Monocarboxylate transporter 11 (Slc16a11), Mus musculus [Q5NC32]

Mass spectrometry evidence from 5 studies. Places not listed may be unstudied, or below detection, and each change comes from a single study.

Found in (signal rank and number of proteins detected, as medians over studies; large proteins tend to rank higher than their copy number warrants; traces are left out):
- trachea — #880 of 1300 (1 study)
- lung — #3900 of 8500 (2 studies, 3000 to 4800)

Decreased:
- membrane fraction of bone marrow cells from INR leukemic mice cultured ex vivo | methyl beta-cyclodextrin (24 h) vs vehicle | 1.6x (n=3)
- lung tissue of mice | bleomycin vs saline, in Vcan heterozygous mice | 3x (n=3)